Homo sapiens FBXW11 – F-box/WD repeat-containing protein 11

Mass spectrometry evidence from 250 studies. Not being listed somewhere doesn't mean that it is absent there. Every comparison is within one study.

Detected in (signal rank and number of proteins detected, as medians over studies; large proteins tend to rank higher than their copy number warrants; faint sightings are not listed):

• iPSC-derived dopaminergic neurons	rank 2600 of 8800 (1 study)
• cancer cell lines	rank 2600 of 6600 (1 study)
• cancer-associated fibroblasts	rank 2600 of 6400 (1 study)
• HPAC cells	rank 2700 of 6100 (1 study)
• OCI-Ly1 cells	rank 3200 of 7900 (1 study)
• cultured cancer cells	rank 3300 of 8300 (1 study)
• fibroblasts	rank 3300 of 7600 (1 study)
• iPSC-derived cardioids	rank 2600 of 4600 (1 study)
• induced neurons	rank 3500 of 8700 (2 studies, 3100 to 3900)
• Panc 10.05 cells	rank 2800 of 5500 (1 study)
• HL-60 cells	rank 2400 of 3800 (1 study)
• MFM223 and MDA-MB-231 cells	rank 3200 of 6900 (1 study)
• cortical organoids	rank 3000 of 6100 (1 study)
• osteosarcoma cells	rank 3300 of 7100 (1 study)
• HPNE cells	rank 2800 of 4900 (1 study)
• OV81.2 cells	rank 3400 of 7200 (1 study)
• iPSC-derived neuronal cells	rank 3500 of 7600 (1 study)
• kidney tubular epithelial cells	rank 3800 of 9200 (1 study)
• iPSC-derived microglia	rank 3300 of 6700 (2 studies, 3200 to 3300)
• bone marrow mesenchymal stem cells	rank 3400 of 7100 (1 study)
• giant cell tumor of bone cells	rank 3400 of 7000 (1 study)
• mesangial cells	rank 3400 of 6800 (1 study)
• myotubes	rank 2900 of 4800 (1 study)
• MIA PaCa-2 cells	rank 3300 of 6100 (5 studies, 3100 to 3800)
• prefrontal cortex	rank 3900 of 8500 (1 study)
• LM2 cells	rank 3700 of 7400 (1 study)
• MCF7 cells	rank 3500 of 6400 (5 studies, 990 to 3700)
• foreskin fibroblasts	rank 4100 of 8800 (1 study)
• K562 cells	rank 3700 of 7300 (5 studies, 2700 to 4400)
• THP-1 cells	rank 3200 of 5300 (4 studies, 2100 to 4700)
• white matter	rank 3600 of 6900 (1 study)
• HEK293T cells	rank 3700 of 7100 (14 studies, middle half 3100 to 4700)
• OV231 cells	rank 3800 of 7200 (1 study)
• OVCAR-8 cells	rank 3600 of 6600 (1 study)
• MRC-5 cells	rank 3400 of 5900 (1 study)
• induced pluripotent stem cells	rank 4000 of 7800 (8 studies, middle half 3400 to 4300)
• A549-ACE2 cells	rank 3600 of 6300 (1 study)
• SW1990 cells	rank 3800 of 7000 (1 study)
• PSN1 cells	rank 4300 of 8900 (1 study)
• RC-K8 cells	rank 4000 of 7800 (1 study)
• MM.1S cells	rank 4100 of 8300 (1 study)
• HFFF-TERT fibroblasts (Homo sapiens with Vaccinia virus)	rank 3900 of 7200 (1 study)
• HFFF2 cells (Homo sapiens with Human betaherpesvirus 5)	rank 3800 of 6800 (1 study)
• melanoma cells	rank 4000 of 7400 (1 study)
• Jurkat cells	rank 3900 of 7100 (4 studies, 2600 to 6000)
• pancreatic tumor	rank 4000 of 7600 (1 study)
• MOLT-4 cells	rank 3600 of 6100 (1 study)
• trophectoderm-like cells	rank 4300 of 8600 (1 study)
• MRC-5 cells (Homo sapiens with Simian adenovirus Y25 with Severe acute respiratory syndrome coronavirus 2)	rank 3600 of 5900 (1 study)
• embryoid bodies	rank 4400 of 8900 (1 study)
• ES-2 cells	rank 3200 of 4800 (1 study)
• pluripotent stem cells	rank 3500 of 5600 (1 study)
• osteoblasts	rank 3900 of 7100 (1 study)
• A375 cells	rank 3900 of 7100 (4 studies, 3200 to 5200)
• HAP1 cells	rank 4000 of 7100 (7 studies, 2600 to 5200)
• HEK293 cells	rank 4200 of 7900 (16 studies, middle half 3900 to 4600)
• hTERT RPE-1 cells	rank 4100 of 7800 (2 studies, 3500 to 4800)
• PANC-1 cells	rank 4000 of 7200 (4 studies, 3500 to 5300)
• TEX cells	rank 3900 of 6800 (1 study)
• SNU-423 cells	rank 3900 of 6600 (1 study)
• BT-20 cells	rank 4300 of 8100 (1 study)
• NALM-6 cells	rank 4300 of 8100 (1 study)
• A549-ACE2 cells (Homo sapiens with Severe acute respiratory syndrome coronavirus 2)	rank 3800 of 6300 (1 study)
• NIH:OVCAR-3 cells	rank 3400 of 4900 (1 study)
• JeKo-1 cells	rank 3600 of 5500 (1 study)
• SNU-C5 cells (Homo sapiens with Escherichia coli)	rank 4600 of 9100 (1 study)
• LNCaP cells	rank 4600 of 8800 (1 study)
• HT-1080 cells	rank 4500 of 8500 (2 studies, 3600 to 5400)
• CD4+ T cells	rank 4300 of 7700 (1 study)
• D283 Med cells	rank 4800 of 9600 (1 study)
• PC-3 cells	rank 4400 of 7900 (2 studies, 3700 to 5100)
• HEK293 Flp-In cells	rank 4500 of 8400 (1 study)
• blood neutrophils	rank 3500 of 5000 (1 study)
• MDA-MB-231 cells	rank 4300 of 7700 (5 studies, 2800 to 5300)
• Huh7 cells	rank 4600 of 8600 (4 studies, 3800 to 5900)
• iPSC-derived retinal pigment epithelium	rank 4300 of 7600 (1 study)
• interventricular septum	rank 3700 of 5400 (1 study)
• midbrain organoids	rank 4000 of 6300 (1 study)
• SNU-C5 cells	rank 4500 of 8000 (1 study)
• A549 cells (Homo sapiens with Influenza A virus)	rank 4700 of 8800 (2 studies, 4300 to 5100)
• lymphoma cell lines	rank 4800 of 9100 (1 study)
• MCF7 and T47D cells	rank 4400 of 7400 (1 study)
• AsPC-1 cells	rank 4100 of 6700 (1 study)
• organotypic epidermis	rank 4100 of 6700 (1 study)
• CD8+ CAR-T cells	rank 4100 of 6400 (1 study)
• monocyte-derived macrophages	rank 3900 of 5800 (1 study)
• HFFF-TERT fibroblasts	rank 4300 of 7000 (1 study)
• pancreatic cancer cells	rank 4300 of 7000 (2 studies, 4100 to 4500)
• HCT116 cells	rank 4400 of 7200 (9 studies, middle half 2500 to 4900)
• PEO1 cells	rank 4100 of 6300 (1 study)
• microglia	rank 4400 of 7200 (1 study)
• GAMG cells	rank 4300 of 7000 (2 studies, 3600 to 5100)
• placenta barrier model	rank 4300 of 7000 (1 study)
• iPSC-derived neurons	rank 4500 of 7500 (2 studies, 4100 to 4900)
• A549 cells (Homo sapiens with Human adenovirus C serotype 5)	rank 3900 of 5600 (1 study)
• cerebral organoids	rank 4600 of 7800 (1 study)
• SUM159PT cells	rank 4200 of 6400 (1 study)
• MOLM-13 cells	rank 4300 of 6600 (2 studies, 2200 to 6400)
• MDA-MB-468 cells	rank 5000 of 8800 (2 studies, 4400 to 5500)
• HMy2.C1R cells	rank 4700 of 7700 (1 study)
• ARPE-19 cells	rank 4800 of 8300 (1 study)
• iPSC-derived midbrain progenitor cells	rank 4400 of 6700 (1 study)
• OVCAR-3 cells	rank 5000 of 8700 (2 studies, 3500 to 6500)
• neural stem cells	rank 4900 of 8400 (2 studies, 3900 to 5900)
• NCI-H660 cells	rank 5300 of 9500 (1 study)
• AC16 cells	rank 4300 of 6500 (2 studies, 4300 to 4400)
• SH-SY5Y cells	rank 4800 of 8000 (4 studies, 2400 to 5300)
• RKO cells	rank 4600 of 7200 (2 studies)
• iPSC-derived astrocytes (Homo sapiens with JC polyomavirus)	rank 4700 of 7600 (1 study)
• KM12 cells	rank 4500 of 6700 (1 study)
• JJN-3 cells	rank 5000 of 8400 (1 study)
• U2OS cells	rank 4700 of 7500 (6 studies, 3400 to 6400)
• iPSC-derived neural cells	rank 5000 of 8300 (1 study)
• NCI-H929 cells	rank 5000 of 8500 (1 study)
• A673 cells	rank 4400 of 6300 (1 study)
• A549 cells (Homo sapiens with Simian adenovirus Y25 with Severe acute respiratory syndrome coronavirus 2)	rank 4400 of 6400 (1 study)
• BT-549 cells	rank 4800 of 7500 (1 study)
• medulloblastoma	rank 5000 of 8200 (1 study)
• WM239A cells	rank 4700 of 7200 (1 study)
• Ramos cells	rank 4600 of 6800 (1 study)
• medulloblastoma tumor	rank 5100 of 8300 (1 study)
• SW620 cells	rank 5000 of 7900 (1 study)
• U937 cells	rank 4800 of 7300 (1 study)
• HT-29 cells	rank 4900 of 7500 (1 study)
• SW480 cells	rank 5200 of 8500 (3 studies, 4600 to 5400)
• Merkel cell carcinoma xenograft tumor (Homo sapiens with Mus musculus)	rank 5900 of 11000 (1 study)
• 1BR3-hTERT cells	rank 4900 of 7400 (1 study)
• SW1463 cells	rank 5300 of 8600 (1 study)
• Flp-In T-REx 293 cells	rank 5300 of 8300 (1 study)
• dermal fibroblasts	rank 4900 of 7100 (2 studies, 3900 to 5800)
• 1321N1 cells	rank 6000 of 11000 (1 study)
• A2780 cells	rank 5000 of 7300 (1 study)
• A549 cells	rank 5100 of 7700 (6 studies, 3900 to 5400)
• HFFF-TERT fibroblasts (Homo sapiens with Human betaherpesvirus 5)	rank 5100 of 7800 (1 study)
• SK-MEL-28 cells	rank 6100 of 11000 (1 study)
• Flp-In 293 cells	rank 5100 of 7700 (1 study)
• HMC3 cells	rank 5200 of 8100 (2 studies, 5200 to 5300)
• Ewing sarcoma cells	rank 5000 of 7300 (1 study)
• SU.86.86 cells	rank 5200 of 7900 (1 study)
• Calu-3 cells	rank 5000 of 7400 (1 study)
• renal proximal tubular epithelial cells (Homo sapiens with BK polyomavirus)	rank 5100 of 7500 (1 study)
• iPSC-derived cardiomyocytes	rank 6200 of 11000 (1 study)
• Caco-2 cells	rank 5100 of 7400 (1 study)
• KYSE-270 cells	rank 5400 of 8300 (1 study)
• Caco-2 cells (Homo sapiens with Severe acute respiratory syndrome coronavirus 2)	rank 5200 of 7400 (1 study)
• valve interstitial cells	rank 5300 of 7600 (1 study)
• prostate cancer cells	rank 5900 of 9600 (1 study)
• H441 cells	rank 5300 of 7600 (1 study)
• SEM cells	rank 5500 of 8100 (1 study)
• HepG2 cells	rank 5600 of 8200 (3 studies, 4400 to 5600)
• lung	rank 6100 of 9800 (2 studies, 4700 to 7500)
• glioma stem cells	rank 5800 of 8500 (2 studies, 4600 to 6900)
• embryonic stem cells	rank 6100 of 9300 (2 studies, 5900 to 6300)
• LS180 cells	rank 7300 of 11000 (1 study)

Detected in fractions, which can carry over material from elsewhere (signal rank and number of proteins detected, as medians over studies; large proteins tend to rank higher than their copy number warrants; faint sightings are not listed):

• KE-37 cells, centrosomes	rank 560 of 3000 (1 study)

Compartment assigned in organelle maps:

• cytosol	NCI-H1975 cells
• nucleus/chromatin	U2OS cells

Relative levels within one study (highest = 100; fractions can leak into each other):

• HPAC cells 100, Panc 10.05 cells 81, SW1990 cells 49, MIA PaCa-2 cells 40, down to AsPC-1 cells 38
• PH5CM-LTb1 cells 100, PH5CH-LTm cells 79, PH5CH cells 55, HLE cells 48, down to PLC/PRF/5 cells 13
• fractions of neural stem cells: nucleus 100, whole 45, cytosol 43
• fractions of HEK293T cells: SEC61b-positive ER membrane vesicles 100, microsomes 75, whole 42
• fractions of MDA-MB-231 cells: large extracellular vesicles 100, motile vesicles 67, small extracellular vesicles 61, blebbisomes 46

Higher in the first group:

• human A549 cells | NS1 G184R vs NS1 G184 virus (F103/M106 background) | quantified only in FM G184R (n=6)
• 10-week cortical organoids differentiated from human induced pluripotent stem cells vs human induced pluripotent stem cells (UCLiOO017-A-1 line) | cortical organoids (IDMA medium) vs undifferentiated iPSCs | 1.9× (n=3)
• cultured human cells | covalent PIN1 inhibitor CL41 vs DMSO | 4.3× (n=2)
• cultured human cells | covalent PIN1 inhibitor CL71 vs DMSO | 1.4× (n=2)
• mitochondria isolated from human HEK293 cells | MG132 vs untreated, in wild type | 2× (n=3)
• human HEK293T cells | MLN4924 (2 µM, 24 h) vs DMSO | 2.5× (n=3)
• human HEK293T cells | chronic heat stress 39 °C for 1 day vs 37 °C, wild type | 1.5× (n=3)
• human HFF-1 foreskin fibroblasts | HCMV infection (72 h) vs mock, in ZAP knockout cells | 2.4× (n=4)
• human HFFF-TERT telomerase-immortalised foreskin fibroblasts | MVA infection with cytosine arabinoside (18 h) vs mock-infected | 1.5× (n=2)
• human HT-1080 fibrosarcoma cells | elesclomol with CuCl2 vs vehicle (DMSO) | 1.3× (n=3)
• human HT-1080 cells | PSTK knockout vs wild type | 1.9× (n=5)
• day-12 induced neurons derived from human H9 embryonic stem cells | ATG12 knockout vs wild type | 1.7× (n=3)
• human induced pluripotent stem cells 201B7 vs human dermal fibroblasts HDF1388 in culture | iPSC 201B7 vs parental dermal fibroblasts | 1.9× (n=3)
• human iPSC-derived cardiomyocytes | day 60 vs day 5 of maturation, cTnC D65A mutant | 4.1× (n=3)
• human KOLF2.1J iPSCs differentiated into neurons in culture | day 21 of neuronal differentiation vs undifferentiated iPSCs | 2.2× (n=5)
• human JMSU1 bladder cancer cells | erdafitinib-resistant vs parental | 1.8× (n=3)
• human MCF7 breast cancer cells | long-term estrogen-deprived (LTED) cells in their own estrogen-free medium vs parental cells in normal medium | 1.5× (n=3)
• human MO3.13 oligodendroglial cell line | PMA vs untreated | 1.6× (n=3)
• human PSN1 pancreatic cancer cells | JNJ-64619178 plus indisulam (96 h) vs DMSO | 1.8× (n=8)
• human SK-ES-1 Ewing sarcoma cells with doxycycline-inducible EWSR1-FLI1 shRNA | doxycycline-induced EWSR1-FLI1 knockdown vs untreated | 2.6× (n=3)

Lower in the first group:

• primary B cells isolated from human peripheral blood and cultured | EBV infection (2 days) vs uninfected | 1.4× (n=3)
• primary B cells isolated from human peripheral blood and cultured | EBV infection (4 days) vs uninfected | 2.2× (n=3)
• primary B cells isolated from human peripheral blood and cultured | EBV infection (7 days) vs uninfected | 2.3× (n=3)
• primary B cells isolated from human peripheral blood and cultured | EBV infection (14 days) vs uninfected | 2.2× (n=3)
• primary B cells isolated from human peripheral blood and cultured | EBV infection (28 days) vs uninfected | 1.8× (n=3)
• human CHLA-10 Ewing sarcoma cells with doxycycline-inducible EWSR1-FLI1 shRNA | doxycycline-induced EWSR1-FLI1 knockdown vs untreated | 2.3× (n=3)
• human DU145 prostate cancer cells | GC7 vs untreated | 1.8× (n=3)
• embryoid bodies differentiated from human H9 embryonic stem cells vs human H9 embryonic stem cells | embryoid body differentiation vs undifferentiated stem cells | 1.5× (n=3)
• embryoid bodies differentiated from human HS980 embryonic stem cells vs human HS980 embryonic stem cells | embryoid body differentiation vs undifferentiated stem cells | 1.3× (n=3)
• human HCC827 lung adenocarcinoma cells | gefitinib-resistant HCC827/GR vs parental HCC827 | 2.1× (n=3)
• human HEK293 cells | BI03058451 (1 µM, 24 h) vs DMSO | 2.2× (n=3)
• human HEK293 cells | cycloheximide (100 µg/ml, 24 h) vs DMSO | 2× (n=3)
• human HEK293 cells | CC-885 (1 µM, 24 h) vs DMSO | 2× (n=3)
• human HMC3 microglial cells | Torin2 (24 h) vs DMSO | 1.9× (n=3)
• proliferative early-passage human IMR90 lung fibroblasts | DMAG-17 (3 days) vs untreated | 1.8× (n=3)
• human KOLF2.1J iPSCs differentiated into neurons in culture | day 3 of neuronal differentiation vs undifferentiated iPSCs | 1.6× (n=5)
• immortalized human KM155C25 skeletal muscle satellite cells | differentiation day 1 (24 h) vs proliferating myoblasts (day -1) | 1.3× (n=3)
• human LM3 hepatocellular carcinoma cells | MALAT1 knockdown vs negative control | quantified only in control (n=3)
• human LNCaP cells | compound T (48 h) vs DMSO | 2.5× (n=3)
• human PaTu-8988T pancreatic cancer cells | 5 uM brequinar (24 h) vs DMSO | 2× (n=3)
• human PC3 cells | compound T (48 h) vs DMSO | 1.9× (n=3)
• in vitro differentiated human SGBS adipocytes | 10 µM TBBPA vs DMSO (8 days) | 2.1× (n=4)
• human SW620 colorectal adenocarcinoma cells vs human SW480 colorectal adenocarcinoma cells | SW620 vs SW480 cells | 1.4× (n=3)
• human U251 glioblastoma cells under continuous temozolomide treatment | temozolomide for 3 days vs untreated | 2× (n=5)
• human U251 glioblastoma cells under continuous temozolomide treatment | temozolomide for 6 days vs untreated | 2.1× (n=5)
• human WI-38 fibroblast cells | aging vs control | 1.6×

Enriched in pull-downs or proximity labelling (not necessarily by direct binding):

• GFP pull-downs from human cells | full-length MKLP2-GFP pull-down vs GFP alone | quantified only in MKLP2 full-length (n=3)
• streptavidin pull-downs of BioID-labelled proteins from human Flp-In T-REx 293 cells | PIH1D1 BioID vs EGFP BioID, with FBS | 2× (n=3)
• streptavidin pull-downs of BioID-labelled proteins from human Flp-In T-REx 293 cells | PIH1D1 BioID vs EGFP BioID, starvation | 2× (n=3)
• affinity pull-downs from human HEK293 cells | FNIP2 pull-down vs empty vector | quantified only in FNIP2 bait (n=3)
• anti-GFP pull-downs from human HEK293 cells | GFP-NRBP1 pull-down vs wild-type cells (no GFP), both treated with 0.5 M sorbitol for 30 min | 4× (n=5, technical repeats)
• GFP-Trap pull-downs from human HEK293 cells overexpressing EGFP-tagged constructs | EGFP-MAST1 truncation mast27 pull-down vs EGFP alone | quantified only in MAST1 trunc 27 (n=3)
• GFP-Trap pull-downs from human HEK293 cells overexpressing EGFP-tagged constructs | EGFP-MAST1 truncation mast116 pull-down vs EGFP alone | quantified only in MAST1 trunc 116 (n=3)
• GFP-Trap pull-downs from human HEK293 cells overexpressing EGFP-tagged constructs | EGFP-MAST1 truncation mast168 pull-down vs EGFP alone | quantified only in MAST1 trunc 168 (n=3)
• endogenous immunopurifications from human HEK293A cells | YAP1 antibody IP in parental cells vs YAP1 antibody IP in YAP1 knockout cells | quantified only in YAP1 IP (n=3)
• cell surface of human 293T cells | biotinylated glycoproteins vs non-biotinylated background, parental cells | quantified only in PAR surface (n=4)
• anti-GFP pull-downs from human HEK293T cells expressing EGFP-RBM10 vs anti-GFP pull-downs from human HEK293T cells expressing EGFP | EGFP-RBM10 pull-down vs EGFP alone, both untreated | quantified only in RBM10 untreated (n=3)
• anti-HA pull-downs from human HEK293T cells transiently expressing HA-tagged proteins | HA-PRRC2B long pull-down vs HA-mCherry control | 41× (n=4)
• Strep-Tactin pull-downs from human HEK293T cells | AKAP2 pull-down vs empty vector pull-down | quantified only in AKAP2 bait (n=3)
• anti-TOPBP1 or control IgG pull-downs from human HEK293TN cells | anti-TOPBP1 pull-down vs control IgG pull-down | quantified only in TOPBP1 IP (n=9)
• anti-FLAG pull-downs from human umbilical vein endothelial cells (HUVECs) transduced with adenovirus | FLAG-TAZ S89A pull-down vs GFP control pull-down | 10× (n=3)
• anti-FLAG pull-downs from human umbilical vein endothelial cells (HUVECs) transduced with adenovirus | FLAG-YAP S127A pull-down vs GFP control pull-down | 2.6× (n=3)
• anti-GFP pull-downs from human MDA-MB-231 breast cancer cells stably expressing GFP or GFP-PRICKLE1 | GFP-PRICKLE1 pull-down vs GFP alone | quantified only in GFP-PRICKLE1 (n=2)
• immunoprecipitates from human U2OS cells | MCL1 pull-down vs control IgG, in HUWE1 siRNA cells | quantified only in MCL1 IP, HUWE1 knockdown (n=3)

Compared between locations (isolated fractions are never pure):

• Homo sapiens CD4+ T cells | nucleus vs cytosol, resting cells | 2.8× higher (n=3)
• cortical brain tissue of healthy adult humans | isolated cerebral vessels vs bulk cortical tissue | 2.3× higher (n=4)
• Homo sapiens HEK293F cells | nuclear fraction vs cytoplasmic fraction | 2.2× higher (n=4)
• human HEK293T cells expressing cleavable epitope-tagged SEC61b | microsomes vs cell lysate | 1.7× higher (n=3)
• Homo sapiens | HepG2 cells vs PH5CH hepatocytes | 2.9× lower (n=3)
• human neural stem cells | nucleus vs whole cell input | 2.1× higher (n=4)
• human neural stem cells | nucleus vs cytosol | 2.2× higher (n=4)

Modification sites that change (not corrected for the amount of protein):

• S65 phosphorylation (Q9UKB1): human MIA PaCa-2 pancreatic cancer cells | MRTX1257 (24 h) vs DMSO | 1.5× lower (n=4)
• S65 phosphorylation (Q9UKB1): human PANC-1 pancreatic carcinoma cells | vvDD-IL2 vaccinia virus infection vs mock | 1.7× lower (n=4)
• S65 phosphorylation (Q9UKB1): human pancreatic ductal adenocarcinoma cells | copanlisib (24 h) vs vehicle control (24 h) | 2.2× lower (n=3)
• S65 phosphorylation (Q9UKB1): human pancreatic ductal adenocarcinoma cells | copanlisib plus subasumstat (24 h) vs vehicle control (24 h) | 2× lower (n=3)
• S65 phosphorylation (Q9UKB1): human RC-K8 lymphoma cell clones | ZNF217 knockout vs wild type | 2.1× lower (n=4)
• S65 phosphorylation (Q9UKB1): human retinal pigment epithelial cells | USP7 inhibitor (2 h) vs untreated | 1.7× lower (n=3)
• S65 phosphorylation (Q9UKB1): human retinal pigment epithelial cells | USP7 inhibitor (4 h) vs untreated | 1.8× lower (n=2)
• S65 phosphorylation (Q9UKB1): human pluripotent stem cells differentiating into cerebral organoids | 8 days vs 0 min of differentiation | 1.6× lower (n=4)
• S65 phosphorylation (Q9UKB1): human SW837 colorectal cancer cells | MRTX1257 (24 h) vs DMSO | 1.4× lower (n=4)
• S65 phosphorylation (Q9UKB1): human SW837 colorectal cancer cells | MRTX1257 (72 h) vs DMSO | 1.8× lower (n=4)